**ACTR5 – actin related protein 5 in Sus scrofa**

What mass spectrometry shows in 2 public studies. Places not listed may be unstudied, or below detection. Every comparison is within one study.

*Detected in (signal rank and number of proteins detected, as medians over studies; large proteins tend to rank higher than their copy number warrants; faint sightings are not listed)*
• granulosa cells — rank 2100 of 3100 (1 study)
• longissimus dorsi muscle — rank 3200 of 5100 (1 study)

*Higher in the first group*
• 6 months vs 0 months old, small-body Lijiang pigs — longissimus dorsi muscle of small-body Lijiang pigs — 1.7x (n=3)